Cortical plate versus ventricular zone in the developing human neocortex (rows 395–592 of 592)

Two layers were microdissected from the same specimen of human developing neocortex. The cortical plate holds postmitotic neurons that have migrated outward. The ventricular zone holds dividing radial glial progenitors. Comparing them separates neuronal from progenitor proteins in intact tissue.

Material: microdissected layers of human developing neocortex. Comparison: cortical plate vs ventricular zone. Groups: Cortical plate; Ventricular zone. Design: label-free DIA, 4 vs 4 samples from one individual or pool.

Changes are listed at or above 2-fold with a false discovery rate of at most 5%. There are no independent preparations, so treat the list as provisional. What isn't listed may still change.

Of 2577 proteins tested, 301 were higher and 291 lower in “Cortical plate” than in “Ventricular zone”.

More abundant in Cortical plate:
  ZC2HC1A: 2.6-fold, 4/4 agree
  MORC2: 2.6-fold, 4/4 agree
  RAB4B: 2.6-fold, 4/4 agree
  STMN1: 2.6-fold, 4/4 agree
  NOL4L: 2.6-fold, 4/4 agree
  STX7: 2.6-fold, 4/4 agree
  ATP6V1H: 2.5-fold, 4/4 agree
  MTCH2: 2.5-fold, 4/4 agree
  SEL1L: 2.5-fold, 4/4 agree
  PRR36: 2.5-fold, 4/4 agree
  ATRX: 2.5-fold, 4/4 agree
  WDR13: 2.5-fold, 4/4 agree
  LDB2: 2.5-fold, 4/4 agree
  ADD2: 2.5-fold, 4/4 agree
  CADPS2: 2.5-fold, 4/4 agree
  EDC4: 2.5-fold, 4/4 agree
  NUAK1: 2.5-fold, 4/4 agree
  LYPLA2: 2.4-fold, 4/4 agree
  MAP4K4: 2.4-fold, 4/4 agree
  CLVS2: 2.4-fold, 4/4 agree
  DNAJB3: 2.4-fold, 4/4 agree
  HK1: 2.4-fold, 4/4 agree
  NCK2: 2.4-fold, 4/4 agree
  RAB1A: 2.4-fold, 4/4 agree
  RIOX1: 2.4-fold, 4/4 agree
  ATP2C1: 2.4-fold, 4/4 agree
  CNRIP1: 2.4-fold, 4/4 agree
  KDM5D: 2.4-fold, 4/4 agree
  CMAS: 2.4-fold, 4/4 agree
  EPS15L1: 2.4-fold, 4/4 agree
  PRKAR2A: 2.4-fold, 4/4 agree
  TUBB1: 2.3-fold, 4/4 agree
  ARHGEF2: 2.3-fold, 4/4 agree
  GSDME: 2.3-fold, 4/4 agree
  EPB41L3: 2.3-fold, 4/4 agree
  KLC1: 2.3-fold, 4/4 agree
  MECP2: 2.3-fold, 4/4 agree
  VCPIP1: 2.3-fold, 4/4 agree
  SAMHD1: 2.3-fold, 4/4 agree
  LRP1: 2.3-fold, 4/4 agree
  ARL6IP5: 2.3-fold, 4/4 agree
  GSK3B: 2.3-fold, 4/4 agree
  VDAC3: 2.3-fold, 4/4 agree
  TP53BP1: 2.3-fold, 4/4 agree
  NSF: 2.3-fold, 4/4 agree
  TMX4: 2.3-fold, 4/4 agree
  DPP10: 2.2-fold, 4/4 agree
  SRC: 2.2-fold, 4/4 agree
  NFIC: 2.2-fold, 4/4 agree
  PIP4K2B: 2.2-fold, 4/4 agree
  NIPSNAP1: 2.2-fold, 4/4 agree
  PYGM: 2.2-fold, 4/4 agree
  RAB2B: 2.2-fold, 4/4 agree
  GSTM3: 2.2-fold, 4/4 agree
  GPHN: 2.2-fold, 4/4 agree
  AFP: 2.2-fold, 4/4 agree
  DYNC1LI1: 2.2-fold, 4/4 agree
  NFIA: 2.2-fold, 4/4 agree
  VARS1: 2.2-fold, 4/4 agree
  DBN1: 2.2-fold, 4/4 agree
  PRDX1: 2.2-fold, 4/4 agree
  FAM3C: 2.2-fold, 4/4 agree
  GRIPAP1: 2.2-fold, 4/4 agree
  NACAD: 2.2-fold, 4/4 agree
  FAM171A2: 2.2-fold, 4/4 agree
  KLC2: 2.1-fold, 4/4 agree
  AP1S1: 2.1-fold, 4/4 agree
  ATP6V1E1: 2.1-fold, 4/4 agree
  ABR: 2.1-fold, 4/4 agree
  ZNF512: 2.1-fold, 4/4 agree
  STAU2: 2.1-fold, 4/4 agree
  CLASP1: 2.1-fold, 4/4 agree
  TCF20: 2.1-fold, 4/4 agree
  BCL7A: 2.1-fold, 4/4 agree
  SLC25A22: 2.1-fold, 4/4 agree
  STT3B: 2.1-fold, 4/4 agree
  CALM3: 2.1-fold, 4/4 agree
  ARHGAP35: 2.1-fold, 4/4 agree
  TERF2IP: 2.1-fold, 4/4 agree
  NAV1: 2.1-fold, 4/4 agree
  PYGB: 2.1-fold, 4/4 agree
  SPTAN1: 2.1-fold, 4/4 agree
  DDAH2: 2.1-fold, 4/4 agree
  SCARB2: 2.1-fold, 4/4 agree
  TUBB6: 2.1-fold, 4/4 agree
  PAFAH1B3: 2.1-fold, 4/4 agree
  DPYSL4: 2.1-fold, 4/4 agree
  NPEPPSL1: 2.1-fold, 4/4 agree
  TRA2A: 2.1-fold, 4/4 agree
  NUDT3: 2.1-fold, 4/4 agree
  MACROH2A2: 2.1-fold, 4/4 agree
  ACAT1: 2-fold, 4/4 agree
  G3BP2: 2-fold, 4/4 agree
  TMED3: 2-fold, 4/4 agree
  TBCB: 2-fold, 4/4 agree
  MDH1: 2-fold, 4/4 agree
  RAB3C: 2-fold, 4/4 agree
  CORO1C: 2-fold, 4/4 agree
  NNT: 2-fold, 4/4 agree
  EML4: 2-fold, 4/4 agree
  DHPS: 2-fold, 4/4 agree
  PLXNA3: 2-fold, 4/4 agree
  ALDH1A1: 2-fold, 4/4 agree
  RTN3: 2-fold, 4/4 agree

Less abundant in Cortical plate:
  TCEA1: 2.3-fold, 4/4 agree
  CHMP4B: 2.3-fold, 4/4 agree
  NADK2: 2.3-fold, 4/4 agree
  HBG2: 2.3-fold, 4/4 agree
  ABCF1: 2.3-fold, 4/4 agree
  DEK: 2.3-fold, 4/4 agree
  MSI2: 2.3-fold, 4/4 agree
  PBX1: 2.3-fold, 4/4 agree
  NOP9: 2.3-fold, 4/4 agree
  KMT2A: 2.3-fold, 4/4 agree
  MRE11: 2.3-fold, 4/4 agree
  DNAJB1: 2.3-fold, 4/4 agree
  FYN: 2.3-fold, 4/4 agree
  GSTO1: 2.3-fold, 4/4 agree
  ALDH3A2: 2.3-fold, 4/4 agree
  MAVS: 2.3-fold, 4/4 agree
  PGM3: 2.3-fold, 4/4 agree
  IVD: 2.3-fold, 4/4 agree
  SCAF4: 2.3-fold, 4/4 agree
  AASS: 2.3-fold, 4/4 agree
  FADS2: 2.3-fold, 4/4 agree
  HBD: 2.3-fold, 4/4 agree
  KDM3B: 2.3-fold, 4/4 agree
  NUCKS1: 2.3-fold, 4/4 agree
  HBA1: 2.2-fold, 4/4 agree
  TPM4: 2.2-fold, 4/4 agree
  ALDH7A1: 2.2-fold, 4/4 agree
  FLOT2: 2.2-fold, 4/4 agree
  NUDT5: 2.2-fold, 4/4 agree
  TLN2: 2.2-fold, 4/4 agree
  TXNDC5: 2.2-fold, 4/4 agree
  MYO9B: 2.2-fold, 4/4 agree
  PGAM4: 2.2-fold, 4/4 agree
  SEPTIN8: 2.2-fold, 4/4 agree
  DHCR7: 2.2-fold, 4/4 agree
  H1-2: 2.2-fold, 4/4 agree
  CAD: 2.2-fold, 4/4 agree
  MAP4: 2.2-fold, 4/4 agree
  MARCKS: 2.2-fold, 4/4 agree
  RFX3: 2.2-fold, 4/4 agree
  EZR: 2.2-fold, 4/4 agree
  HADHA: 2.2-fold, 4/4 agree
  DDX18: 2.2-fold, 4/4 agree
  FDPS: 2.2-fold, 4/4 agree
  ESYT1: 2.2-fold, 4/4 agree
  TNKS1BP1: 2.2-fold, 4/4 agree
  PCNP: 2.2-fold, 4/4 agree
  CROCC: 2.2-fold, 4/4 agree
  GRWD1: 2.1-fold, 4/4 agree
  CDC23: 2.1-fold, 4/4 agree
  EEF1D: 2.1-fold, 4/4 agree
  NELFA: 2.1-fold, 4/4 agree
  HBZ: 2.1-fold, 4/4 agree
  HMGB2: 2.1-fold, 4/4 agree
  PRDX4: 2.1-fold, 4/4 agree
  CTPS2: 2.1-fold, 4/4 agree
  RBM28: 2.1-fold, 4/4 agree
  EIF4G1: 2.1-fold, 4/4 agree
  G3BP1: 2.1-fold, 4/4 agree
  SMARCC1: 2.1-fold, 4/4 agree
  TFG: 2.1-fold, 4/4 agree
  PAX6: 2.1-fold, 3/3 agree
  MACROD1: 2.1-fold, 4/4 agree
  RCC1: 2.1-fold, 4/4 agree
  BSG: 2.1-fold, 4/4 agree
  RCC2: 2.1-fold, 4/4 agree
  GCA: 2.1-fold, 4/4 agree
  DDX50: 2.1-fold, 4/4 agree
  NELFE: 2.1-fold, 4/4 agree
  ENO1: 2.1-fold, 4/4 agree
  DDB1: 2.1-fold, 4/4 agree
  ADAM10: 2.1-fold, 4/4 agree
  SP3: 2.1-fold, 4/4 agree
  KIFBP: 2.1-fold, 4/4 agree
  PHPT1: 2.1-fold, 4/4 agree
  FABP5: 2.1-fold, 4/4 agree
  NT5DC2: 2.1-fold, 4/4 agree
  TAF9B: 2.1-fold, 4/4 agree
  CRYGD: 2-fold, 4/4 agree
  PRDX6: 2-fold, 4/4 agree
  HADH: 2-fold, 4/4 agree
  HNRNPF: 2-fold, 4/4 agree
  SLC25A13: 2-fold, 4/4 agree
  MTHFD1: 2-fold, 4/4 agree
  FERMT2: 2-fold, 4/4 agree
  HADHB: 2-fold, 4/4 agree
  RUFY1: 2-fold, 4/4 agree
  RAD50: 2-fold, 4/4 agree
  LTA4H: 2-fold, 4/4 agree
  PPA1: 2-fold, 4/4 agree
  MYL6: 2-fold, 4/4 agree
  ADSL: 2-fold, 4/4 agree
  PPWD1: 2-fold, 4/4 agree
  SSRP1: 2-fold, 4/4 agree